C8H1orf52 – Uncharacterized protein in Gallus gallus [A0A1L1RX99]

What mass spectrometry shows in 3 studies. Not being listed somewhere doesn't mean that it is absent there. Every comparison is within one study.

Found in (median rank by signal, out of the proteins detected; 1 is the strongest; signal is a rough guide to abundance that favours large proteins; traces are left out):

  chondrogenic micromass culture | rank 1400 of 5900 (1 study)
  midbrain | rank 1800 of 5800 (1 study)
  DT40 cells | rank 1900 of 6100 (1 study)

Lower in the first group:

  chondrogenic micromass cultures from chicken embryonic limb bud chondroprogenitor cells | day 15 vs day 1 of chondrogenic culture | quantified only in Day 1 (n=3)
  chondrogenic micromass cultures from chicken embryonic limb bud chondroprogenitor cells | day 6 vs day 1 of chondrogenic culture | quantified only in Day 1 (n=3)